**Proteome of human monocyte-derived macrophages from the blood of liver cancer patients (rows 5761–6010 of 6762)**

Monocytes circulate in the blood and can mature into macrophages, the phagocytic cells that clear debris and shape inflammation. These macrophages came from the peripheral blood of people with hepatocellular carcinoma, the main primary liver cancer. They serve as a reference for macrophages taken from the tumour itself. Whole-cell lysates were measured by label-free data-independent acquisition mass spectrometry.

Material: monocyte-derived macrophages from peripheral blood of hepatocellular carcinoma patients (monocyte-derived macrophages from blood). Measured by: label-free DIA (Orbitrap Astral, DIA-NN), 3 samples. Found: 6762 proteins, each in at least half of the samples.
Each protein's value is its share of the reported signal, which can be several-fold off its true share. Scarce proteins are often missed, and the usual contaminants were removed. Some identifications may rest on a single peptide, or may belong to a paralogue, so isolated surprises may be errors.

5761. COMM domain-containing protein 3 (COMMD3) [Q9UBI1]; 8 ppm
5762. Mediator of RNA polymerase II transcription subunit 23 (MED23) [Q9ULK4]; 8 ppm
5763. Protein Aster-A (GRAMD1A) [Q96CP6]; 8 ppm
5764. Bromo adjacent homology domain-containing 1 protein (BAHD1) [Q8TBE0]; 8 ppm, found in 2 of 3
5765. Complement factor I (A0A2R8Y3M9); 7.9 ppm
5766. Peptide chain release factor 1, mitochondrial (MTRF1) [O75570]; 7.9 ppm
5767. Protein strawberry notch homolog 1 (SBNO1) [A3KN83]; 7.9 ppm
5768. Mucolipin-1 (MCOLN1) [Q9GZU1]; 7.9 ppm
5769. Dehydrogenase/reductase SDR family member 9 (DHRS9) [Q9BPW9]; 7.9 ppm
5770. MAP/microtubule affinity-regulating kinase 3 (MARK3) [P27448]; 7.9 ppm
5771. Trafficking protein particle complex subunit 2 (TRAPPC2) [P0DI81]; 7.9 ppm, found in 2 of 3
5772. ATP-binding cassette sub-family C member 4 (ABCC4) [O15439]; 7.9 ppm
5773. E3 ubiquitin-protein ligase UHRF2 (UHRF2) [Q96PU4]; 7.9 ppm
5774. WD repeat domain phosphoinositide-interacting protein 2 (WIPI2) [Q9Y4P8]; 7.9 ppm, found in 2 of 3
5775. Vacuolar protein sorting-associated protein 51 homolog (VPS51) [Q9UID3]; 7.9 ppm
5776. SLAIN motif-containing protein 2 (SLAIN2) [Q9P270]; 7.8 ppm
5777. WD repeat-containing protein 11 (WDR11) [Q9BZH6]; 7.8 ppm
5778. Type 2 lactosamine alpha-2,3-sialyltransferase (ST3GAL6) [Q9Y274]; 7.8 ppm
5779. Chromatin-remodeling ATPase INO80 (INO80) [Q9ULG1]; 7.8 ppm
5780. Rab GTPase-activating protein 1 (RABGAP1) [Q9Y3P9]; 7.8 ppm
5781. ATPase family gene 2 protein homolog B (AFG2B) [Q9BVQ7]; 7.8 ppm
5782. Dual specificity mitogen-activated protein kinase kinase 4 (MAP2K4) [P45985]; 7.8 ppm
5783. N-alpha-acetyltransferase 25, NatB auxiliary subunit (NAA25) [Q14CX7]; 7.8 ppm
5784. Serine/threonine-protein phosphatase 2A 56 kDa regulatory subunit epsilon isoform (PPP2R5E) [Q16537]; 7.8 ppm
5785. Androglobin (ADGB) [A0A7P0T963]; 7.8 ppm, found in 2 of 3
5786. Sin3 histone deacetylase corepressor complex component SDS3 (SUDS3) [Q9H7L9]; 7.8 ppm, found in 2 of 3
5787. CCR4-NOT transcription complex subunit 10 (CNOT10) [Q9H9A5]; 7.8 ppm
5788. Adhesion G protein-coupled receptor L3 (ADGRL3) [Q9HAR2]; 7.8 ppm
5789. Chromodomain Y-like protein 2 (CDYL2) [Q8N8U2]; 7.8 ppm
5790. Dynein axonemal assembly factor 5 (DNAAF5) [Q86Y56]; 7.8 ppm, found in 2 of 3
5791. Neurofilament heavy polypeptide (NEFH) [P12036]; 7.8 ppm
5792. Huntingtin (HTT) [P42858]; 7.8 ppm
5793. Ubiquitin carboxyl-terminal hydrolase 47 (USP47) [Q96K76]; 7.8 ppm, found in 2 of 3
5794. Thiamine pyrophosphokinase 1 (TPK1) [Q9H3S4]; 7.8 ppm
5795. D-glucuronyl C5-epimerase (GLCE) [O94923]; 7.8 ppm
5796. Probable ATP-dependent RNA helicase DDX60 (DDX60) [Q8IY21]; 7.8 ppm, found in 2 of 3
5797. Histone-lysine N-methyltransferase SETD1A (SETD1A) [O15047]; 7.7 ppm, found in 2 of 3
5798. Tumor necrosis factor alpha-induced protein 3 (TNFAIP3) [P21580]; 7.7 ppm
5799. Synergin gamma (SYNRG) [Q9UMZ2]; 7.7 ppm
5800. Calcium-activated potassium channel subunit beta-1 (KCNMB1) [Q16558]; 7.7 ppm
5801. SWI/SNF-related matrix-associated actin-dependent regulator of chromatin subfamily D member 1 (SMARCD1) [Q96GM5]; 7.7 ppm
5802. Sperm-associated antigen 1 (SPAG1) [Q07617]; 7.7 ppm
5803. Sphingosine-1-phosphate phosphatase 1 (SGPP1) [Q9BX95]; 7.7 ppm
5804. SS18-like protein 2 (SS18L2) [Q9UHA2]; 7.7 ppm
5805. Ubiquitin carboxyl-terminal hydrolase 33 (USP33) [Q8TEY7]; 7.7 ppm
5806. Ubiquitin-like protein 3 (UBL3) [O95164]; 7.7 ppm, found in 2 of 3
5807. GTP-binding protein 2 (GTPBP2) [Q9BX10]; 7.7 ppm
5808. Ras-related protein Rab-25 (RAB25) [P57735]; 7.7 ppm, found in 2 of 3
5809. Protein PET100 homolog, mitochondrial (PET100) [P0DJ07]; 7.7 ppm
5810. Rab GTPase-binding effector protein 1 (RABEP1) [Q15276]; 7.7 ppm
5811. AT-rich interactive domain-containing protein 3A (ARID3A) [Q99856]; 7.7 ppm
5812. DNA-directed RNA polymerase III subunit RPC3 (POLR3C) [Q9BUI4]; 7.7 ppm
5813. Zinc finger protein 516 (ZNF516) [Q92618]; 7.7 ppm
5814. Solute carrier family 66 member 3 (SLC66A3) [Q8N755]; 7.7 ppm
5815. Torsin-3A (TOR3A) [Q9H497]; 7.7 ppm
5816. Protein angel homolog 1 (ANGEL1) [Q9UNK9]; 7.7 ppm, found in 2 of 3
5817. Transcription elongation factor A protein-like 3 (TCEAL3) [Q969E4]; 7.6 ppm
5818. Ribonucleoside-diphosphate reductase subunit M2 B (RRM2B) [Q7LG56]; 7.6 ppm
5819. Intron Large complex component GCFC2 (GCFC2) [P16383]; 7.6 ppm, found in 2 of 3
5820. Histamine H1 receptor (HRH1) [P35367]; 7.6 ppm
5821. PHD finger protein 21A (PHF21A) [Q96BD5]; 7.6 ppm
5822. Echinoderm microtubule-associated protein-like 6 (EML6) [Q6ZMW3]; 7.6 ppm, found in 2 of 3
5823. Apoptotic protease-activating factor 1 (APAF1) [O14727]; 7.6 ppm
5824. Polyhomeotic-like protein 3 (PHC3) [Q8NDX5]; 7.6 ppm
5825. RNA polymerase II elongation factor ELL2 (ELL2) [O00472]; 7.6 ppm, found in 2 of 3
5826. Syntaxin-11 (STX11) [O75558]; 7.6 ppm
5827. WD repeat and HMG-box DNA-binding protein 1 (WDHD1) [O75717]; 7.6 ppm
5828. SHC-transforming protein 2 (SHC2) [P98077]; 7.6 ppm
5829. Unconventional myosin-XIX (MYO19) [Q96H55]; 7.6 ppm
5830. Monoglyceride lipase (MGLL) [Q99685]; 7.6 ppm, found in 2 of 3
5831. Oxidized purine nucleoside triphosphate hydrolase (NUDT1) [P36639]; 7.5 ppm
5832. Transcription initiation factor TFIID subunit 8 (TAF8) [Q7Z7C8]; 7.5 ppm
5833. F-box only protein 22 (FBXO22) [Q8NEZ5]; 7.5 ppm
5834. Importin-8 (IPO8) [O15397]; 7.5 ppm
5835. Zinc finger MYM-type protein 2 (ZMYM2) [Q9UBW7]; 7.5 ppm
5836. COMM domain-containing protein 7 (COMMD7) [Q86VX2]; 7.5 ppm
5837. Diacylglycerol kinase epsilon (DGKE) [P52429]; 7.5 ppm
5838. Selenoprotein K (SELENOK) [Q9Y6D0]; 7.5 ppm
5839. Catechol O-methyltransferase domain-containing protein 1 (COMTD1) [Q86VU5]; 7.5 ppm
5840. BRCA2-interacting transcriptional repressor EMSY (EMSY) [Q7Z589]; 7.5 ppm
5841. Gamma-tubulin complex component 2 (TUBGCP2) [Q9BSJ2]; 7.5 ppm
5842. Antiviral innate immune response receptor RIG-I (RIGI) [O95786]; 7.5 ppm, found in 2 of 3
5843. BRCA1-A complex subunit RAP80 (UIMC1) [Q96RL1]; 7.5 ppm
5844. Protein ARK2N (ARK2N) [Q96B23]; 7.5 ppm
5845. Trafficking protein particle complex subunit 1 (TRAPPC1) [Q9Y5R8]; 7.5 ppm, found in 2 of 3
5846. Homer protein homolog 1 (HOMER1) [Q86YM7]; 7.5 ppm, found in 2 of 3
5847. DnaJ homolog subfamily C member 2 (DNAJC2) [Q99543]; 7.5 ppm
5848. Electron transfer flavoprotein regulatory factor 1 (ETFRF1) [Q6IPR1]; 7.5 ppm
5849. Ubiquitin-associated protein 2 (UBAP2) [Q5T6F2]; 7.5 ppm
5850. tRNA-dihydrouridine(16/17) synthase [NAD(P)(+)]-like (DUS1L) [Q6P1R4]; 7.5 ppm
5851. Low density lipoprotein receptor adapter protein 1 (LDLRAP1) [Q5SW96]; 7.5 ppm
5852. Optineurin (OPTN) [Q96CV9]; 7.5 ppm
5853. Guanine nucleotide-binding protein subunit alpha-12 (GNA12) [Q03113]; 7.5 ppm
5854. Rho GTPase-activating protein 27 (ARHGAP27) [Q6ZUM4]; 7.4 ppm
5855. WD repeat-containing protein 91 (WDR91) [A4D1P6]; 7.4 ppm
5856. Transcription elongation factor A protein-like 4 (TCEAL4) [Q96EI5]; 7.4 ppm, found in 2 of 3
5857. BUD13 homolog (BUD13) [Q9BRD0]; 7.4 ppm, found in 2 of 3
5858. Mediator of RNA polymerase II transcription subunit 8 (MED8) [Q96G25]; 7.4 ppm, found in 2 of 3
5859. EKC/KEOPS complex subunit LAGE3 (LAGE3) [Q14657]; 7.4 ppm
5860. Polyphosphoinositide phosphatase (FIG4) [Q92562]; 7.4 ppm
5861. BCL2/adenovirus E1B 19 kDa protein-interacting protein 2 (BNIP2) [Q12982]; 7.4 ppm, found in 2 of 3
5862. ATP-binding cassette sub-family C member 10 (ABCC10) [Q5T3U5]; 7.4 ppm
5863. PRA1 family protein 2 (PRAF2) [O60831]; 7.4 ppm, found in 2 of 3
5864. Erythrocyte membrane protein band 4.1 like 1 (EPB41L1) [A0A1B0GTW6]; 7.4 ppm
5865. Transcription factor E2F4 (E2F4) [Q16254]; 7.4 ppm
5866. T-cell surface glycoprotein CD4 (CD4) [P01730]; 7.4 ppm
5867. SP110 nuclear body protein (SP110) [G5E9C0]; 7.4 ppm
5868. Armadillo repeat-containing protein 6 (ARMC6) [Q6NXE6]; 7.4 ppm, found in 2 of 3
5869. Nuclear exosome regulator NRDE2 (NRDE2) [Q9H7Z3]; 7.4 ppm, found in 2 of 3
5870. Protein mono-ADP-ribosyltransferase PARP14 (PARP14) [Q460N5]; 7.4 ppm
5871. Transmembrane protein 120A (TMEM120A) [Q9BXJ8]; 7.4 ppm
5872. Transcription elongation factor A protein-like 1 (TCEAL1) [Q15170]; 7.3 ppm, found in 2 of 3
5873. tRNA selenocysteine 1-associated protein 1 (TRNAU1AP) [Q9NX07]; 7.3 ppm, found in 2 of 3
5874. Cytochrome c oxidase subunit 7B, mitochondrial (COX7B) [P24311]; 7.3 ppm
5875. TRAF3-interacting JNK-activating modulator (TRAF3IP3) [Q9Y228]; 7.3 ppm
5876. SOSS complex subunit C (INIP) [Q9NRY2]; 7.3 ppm
5877. Mediator of RNA polymerase II transcription subunit 9 (MED9) [Q9NWA0]; 7.3 ppm
5878. Ribonuclease H2 subunit B (RNASEH2B) [A0A2R8YEU9]; 7.3 ppm
5879. Protein AAR2 homolog (AAR2) [Q9Y312]; 7.3 ppm, found in 2 of 3
5880. Ribosyldihydronicotinamide dehydrogenase [quinone] (NQO2) [P16083]; 7.3 ppm
5881. Inhibitor of growth protein (ING3) [E7ET07]; 7.2 ppm, found in 2 of 3
5882. RAC-alpha serine/threonine-protein kinase (AKT1) [P31749]; 7.2 ppm
5883. TRIO and F-actin-binding protein (TRIOBP) [Q9H2D6]; 7.2 ppm
5884. Proto-oncogene tyrosine-protein kinase Src (SRC) [P12931]; 7.2 ppm
5885. tRNA (guanine(6)-N(2))-methyltransferase THUMP3 (THUMPD3) [Q9BV44]; 7.2 ppm, found in 2 of 3
5886. Transcription initiation factor TFIID subunit 3 (TAF3) [Q5VWG9]; 7.2 ppm
5887. Serine/threonine-protein kinase VRK3 (VRK3) [Q8IV63]; 7.2 ppm
5888. APOBEC1 complementation factor (A1CF) [Q9NQ94]; 7.2 ppm
5889. Dynactin subunit 5 (DCTN5) [Q9BTE1]; 7.2 ppm
5890. Ras association domain-containing protein 1 (RASSF1) [Q9NS23]; 7.2 ppm, found in 2 of 3
5891. NADH-cytochrome b5 reductase 2 (CYB5R2) [Q6BCY4]; 7.2 ppm
5892. Exocyst complex component 6 (EXOC6) [Q8TAG9]; 7.2 ppm
5893. Myosin-2 (MYH2) [Q9UKX2]; 7.2 ppm
5894. Protein lin-7 homolog A (LIN7A) [O14910]; 7.2 ppm, found in 2 of 3
5895. Krueppel-like factor 10 (KLF10) [Q13118]; 7.1 ppm
5896. Dynein axonemal heavy chain 11 (DNAH11) [Q96DT5]; 7.1 ppm
5897. Histone-lysine N-methyltransferase 2A (KMT2A) [Q03164]; 7.1 ppm
5898. Protein furry homolog-like (FRYL) [O94915]; 7.1 ppm
5899. Myelin protein zero-like protein 1 (MPZL1) [O95297]; 7.1 ppm
5900. Alpha-1-antitrypsin (SERPINA1) [P01009]; 7.1 ppm
5901. Poly(A) RNA polymerase GLD2 (TENT2) [Q6PIY7]; 7.1 ppm, found in 2 of 3
5902. Signal-regulatory protein beta-1 (SIRPB1) [O00241]; 7.1 ppm
5903. Essential MCU regulator, mitochondrial (SMDT1) [Q9H4I9]; 7.1 ppm
5904. Centromere protein K (CENPK) [Q9BS16]; 7.1 ppm, found in 2 of 3
5905. Bcl2-associated agonist of cell death (BAD) [Q92934]; 7.1 ppm
5906. Uroporphyrinogen-III synthase (Mgu) [P10746]; 7.1 ppm
5907. Zinc finger protein 597 (ZNF597) [Q96LX8]; 7.1 ppm, found in 2 of 3
5908. Mediator of RNA polymerase II transcription subunit 20 (MED20) [Q9H944]; 7.1 ppm
5909. Transmembrane and ubiquitin-like domain-containing protein 2 (TMUB2) [Q71RG4]; 7.1 ppm
5910. NUMB like endocytic adaptor protein (NUMBL) [M0QXQ4]; 7.1 ppm, found in 2 of 3
5911. N-alpha-acetyltransferase 35, NatC auxiliary subunit (NAA35) [Q5VZE5]; 7.1 ppm, found in 2 of 3
5912. Clustered mitochondria protein homolog (CLUH) [A0A494C0R8]; 7.1 ppm
5913. Phosphoinositide 3-kinase adapter protein 1 (PIK3AP1) [Q6ZUJ8]; 7.1 ppm
5914. Serine/threonine-protein kinase Chk2 (CHEK2) [O96017]; 7.1 ppm
5915. Protein lifeguard 3 (TMBIM1) [Q969X1]; 7 ppm, found in 2 of 3
5916. General transcription and DNA repair factor IIH helicase subunit XPD (ERCC2) [P18074]; 7 ppm, found in 2 of 3
5917. Nuclear receptor coactivator 6 (NCOA6) [Q14686]; 7 ppm
5918. Phosphatidylinositol 4-phosphate 5-kinase type-1 beta (PIP5K1B) [O14986]; 7 ppm, found in 2 of 3
5919. tRNA pseudouridine(38/39) synthase (PUS3) [Q9BZE2]; 7 ppm, found in 2 of 3
5920. UPF0538 protein C2orf76 (C2orf76) [Q3KRA6]; 7 ppm
5921. NudC domain-containing protein 2 (NUDCD2) [Q8WVJ2]; 7 ppm, found in 2 of 3
5922. Upstream stimulatory factor 1 (USF1) [P22415]; 7 ppm, found in 2 of 3
5923. Zinc finger CCHC-type and RNA-binding motif-containing protein 1 (ZCRB1) [Q8TBF4]; 7 ppm
5924. Mitochondrial tRNA methylthiotransferase CDK5RAP1 (CDK5RAP1) [Q96SZ6]; 7 ppm
5925. NDUFC2-KCTD14 readthrough (NDUFC2-KCTD14) [E9PRQ4]; 7 ppm, found in 2 of 3
5926. Dehydrogenase/reductase SDR family member 6 (BDH2) [Q9BUT1]; 7 ppm
5927. E3 ubiquitin-protein ligase HERC2 (HERC2) [O95714]; 6.9 ppm
5928. RalBP1-associated Eps domain-containing protein 2 (REPS2) [Q8NFH8]; 6.9 ppm
5929. LIM domain-binding protein 1 (LDB1) [Q86U70]; 6.9 ppm
5930. Transmembrane protein 131-like (TMEM131L) [A2VDJ0]; 6.9 ppm, found in 2 of 3
5931. Sex comb on midleg-like protein 2 (SCML2) [Q9UQR0]; 6.9 ppm
5932. Casein kinase I isoform gamma-1 (CSNK1G1) [Q9HCP0]; 6.9 ppm, found in 2 of 3
5933. FGFR1 oncogene partner 2 (FGFR1OP2) [Q9NVK5]; 6.9 ppm
5934. Uncharacterized protein (A0A1B0GVF1); 6.9 ppm
5935. CDP-diacylglycerol--glycerol-3-phosphate 3-phosphatidyltransferase, mitochondrial (PGS1) [Q32NB8]; 6.9 ppm
5936. Dpy-19 like C-mannosyltransferase 1 (DPY19L1) [A0A1B0GW05]; 6.9 ppm
5937. DNA-binding protein RFXANK (RFXANK) [O14593]; 6.9 ppm
5938. Filamin C (FLNC) [A0AAQ5BHJ9]; 6.9 ppm, found in 2 of 3
5939. Serine/threonine-protein kinase/endoribonuclease IRE1 (ERN1) [O75460]; 6.9 ppm
5940. DNA excision repair protein ERCC-5 (ERCC5) [P28715]; 6.8 ppm
5941. DNA helicase (CHD1) [A0A087WVF4]; 6.8 ppm
5942. E3 SUMO-protein ligase PIAS1 (PIAS1) [O75925]; 6.8 ppm, found in 2 of 3
5943. General transcription factor 3C polypeptide 6 (GTF3C6) [Q969F1]; 6.8 ppm
5944. Phospholipid-transporting ATPase (ATP11C) [A0A067XG54]; 6.8 ppm
5945. Alpha-1,2-mannosyltransferase ALG9 (ALG9) [Q9H6U8]; 6.8 ppm
5946. LisH domain-containing protein ARMC9 (ARMC9) [Q7Z3E5]; 6.8 ppm
5947. Apoptosis regulator Bcl-2 (BCL2) [P10415]; 6.8 ppm
5948. PDZ domain-containing protein GIPC2 (GIPC2) [Q8TF65]; 6.8 ppm
5949. Nuclear distribution protein nudE homolog 1 (NDE1) [Q9NXR1]; 6.8 ppm
5950. Lathosterol oxidase (SC5D) [O75845]; 6.8 ppm, found in 2 of 3
5951. T cell receptor gamma constant 2 (TRGC2) [P03986]; 6.8 ppm
5952. GRIP and coiled-coil domain-containing protein 1 (GCC1) [Q96CN9]; 6.8 ppm
5953. 8-oxo-dGDP phosphatase NUDT18 (NUDT18) [Q6ZVK8]; 6.7 ppm, found in 2 of 3
5954. Zinc finger protein 24 (ZNF24) [P17028]; 6.7 ppm, found in 2 of 3
5955. KIF-binding protein (KIFBP) [Q96EK5]; 6.7 ppm
5956. Nuclease EXOG, mitochondrial (EXOG) [Q9Y2C4]; 6.7 ppm
5957. Ectonucleoside triphosphate diphosphohydrolase 4 (ENTPD4) [Q9Y227]; 6.7 ppm
5958. Tryptophan 5-hydroxylase 1 (TPH1) [P17752]; 6.7 ppm
5959. Tyrosine-protein kinase JAK1 (JAK1) [P23458]; 6.7 ppm
5960. Serine/threonine-protein kinase TAO2 (TAOK2) [Q9UL54]; 6.7 ppm
5961. Tumor protein D52 (TPD52) [P55327]; 6.7 ppm, found in 2 of 3
5962. BRCA1-associated protein (BRAP) [Q7Z569]; 6.7 ppm, found in 2 of 3
5963. TOG array regulator of axonemal microtubules protein 2 (TOGARAM2) [Q6ZUX3]; 6.6 ppm, found in 2 of 3
5964. Xyloside xylosyltransferase 1 (XXYLT1) [Q8NBI6]; 6.6 ppm
5965. E3 ubiquitin-protein ligase HECTD3 (HECTD3) [Q5T447]; 6.6 ppm
5966. Cell cycle checkpoint protein RAD1 (RAD1) [O60671]; 6.6 ppm, found in 2 of 3
5967. Large ribosomal subunit protein mL52 (MRPL52) [Q86TS9]; 6.6 ppm
5968. Signal transducer and activator of transcription (STAT5B) [A0A8V8TP21]; 6.6 ppm, found in 2 of 3
5969. Microtubule nucleation factor SSNA1 (SSNA1) [O43805]; 6.6 ppm
5970. Phosphatidylinositol-3,5-bisphosphate 3-phosphatase MTMR2 (MTMR2) [Q13614]; 6.6 ppm
5971. Major histocompatibility complex class I-related protein 1 (MR1) [Q95460]; 6.6 ppm, found in 2 of 3
5972. Molybdate-anion transporter (MFSD5) [Q6N075]; 6.6 ppm, found in 2 of 3
5973. Kinase D-interacting substrate of 220 kDa (KIDINS220) [Q9ULH0]; 6.6 ppm
5974. COP9 signalosome complex subunit 7b (COPS7B) [Q9H9Q2]; 6.6 ppm
5975. Rap guanine nucleotide exchange factor 6 (RAPGEF6) [A0A5F9ZHG7]; 6.6 ppm, found in 2 of 3
5976. Putative ubiquitin-conjugating enzyme E2 N-like (UBE2NL) [Q5JXB2]; 6.6 ppm
5977. Pseudouridylate synthase RPUSD4, mitochondrial (RPUSD4) [Q96CM3]; 6.6 ppm, found in 2 of 3
5978. 3-oxoacyl-[acyl-carrier-protein] reductase (CBR4) [Q8N4T8]; 6.5 ppm, found in 2 of 3
5979. Tax1-binding protein 1 (TAX1BP1) [Q86VP1]; 6.5 ppm
5980. Protein THEM6 (THEM6) [Q8WUY1]; 6.5 ppm
5981. Dynein axonemal assembly factor 10 (DNAAF10) [Q96MX6]; 6.5 ppm, found in 2 of 3
5982. DNA-directed RNA polymerases I, II, and III subunit RPABC2 (POLR2F) [P61218]; 6.5 ppm
5983. PPP2R1A-PPP2R2A-interacting phosphatase regulator 1 (PABIR1) [Q96E09]; 6.5 ppm
5984. Thiopurine S-methyltransferase (TPMT) [P51580]; 6.5 ppm, found in 2 of 3
5985. DNA polymerase epsilon subunit 4 (POLE4) [Q9NR33]; 6.5 ppm
5986. Centrin-3 (CETN3) [O15182]; 6.5 ppm
5987. von Hippel-Lindau disease tumor suppressor (VHL) [P40337]; 6.5 ppm
5988. Divergent protein kinase domain 2A (DIPK2A) [Q8NDZ4]; 6.5 ppm, found in 2 of 3
5989. Crystallin alpha B (CRYAB) [E9PS12]; 6.5 ppm, found in 2 of 3
5990. Secreted phosphoprotein 24 (SPP2) [Q13103]; 6.5 ppm, found in 2 of 3
5991. Myotubularin-related protein 9 (MTMR9) [Q96QG7]; 6.5 ppm
5992. Tumor protein p63-regulated gene 1-like protein (TPRG1L) [Q5T0D9]; 6.5 ppm, found in 2 of 3
5993. Testis-specific Y-encoded-like protein 1 (TSPYL1) [Q9H0U9]; 6.4 ppm
5994. Neuronal pentraxin-1 (NPTX1) [Q15818]; 6.4 ppm, found in 2 of 3
5995. Small integral membrane protein 12 (SMIM12) [Q96EX1]; 6.4 ppm
5996. Short-wave-sensitive opsin 1 (OPN1SW) [P03999]; 6.4 ppm, found in 2 of 3
5997. Sentrin-specific protease 1 (SENP1) [Q9P0U3]; 6.4 ppm
5998. 5'-AMP-activated protein kinase subunit beta-2 (PRKAB2) [O43741]; 6.4 ppm
5999. Serine/arginine-rich splicing factor 8 (SRSF8) [Q9BRL6]; 6.4 ppm, found in 2 of 3
6000. E3 ubiquitin-protein ligase RNF220 (RNF220) [Q5VTB9]; 6.4 ppm
6001. A-kinase anchor protein 11 (AKAP11) [Q9UKA4]; 6.4 ppm
6002. Nuclear receptor corepressor 2 (NCOR2) [C9J0Q5]; 6.4 ppm, found in 2 of 3
6003. Transcription factor EB (TFEB) [P19484]; 6.4 ppm
6004. Ras GTPase-activating protein 2 (RASA2) [Q15283]; 6.4 ppm, found in 2 of 3
6005. Toll-like receptor 1 (TLR1) [Q15399]; 6.3 ppm
6006. Kelch-like ECH-associated protein 1 (KEAP1) [Q14145]; 6.3 ppm, found in 2 of 3
6007. Elongator complex protein 3 (ELP3) [Q9H9T3]; 6.3 ppm
6008. Ligand dependent nuclear receptor corepressor (LCOR) [A0A6Q8PGP3]; 6.3 ppm
6009. Glucose-6-phosphate exchanger SLC37A4 (SLC37A4) [O43826]; 6.3 ppm
6010. Cell division cycle protein 20 homolog (CDC20) [Q12834]; 6.3 ppm, found in 2 of 3